Gallus gallus Sorbin and SH3 domain containing 2 (SORBS2)

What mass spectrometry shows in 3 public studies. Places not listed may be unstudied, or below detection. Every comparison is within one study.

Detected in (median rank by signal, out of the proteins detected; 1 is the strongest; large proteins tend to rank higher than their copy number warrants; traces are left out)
• liver — rank 2600 of 5300 (1 study)
• brain — rank 3100 of 6300 (1 study)

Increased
• day 15 vs day 1 of chondrogenic culture [chondrogenic micromass cultures from chicken embryonic limb bud chondroprogenitor cells]: 2.5-fold (n=3)
• day 6 vs day 1 of chondrogenic culture [chondrogenic micromass cultures from chicken embryonic limb bud chondroprogenitor cells]: 2.4-fold (n=3)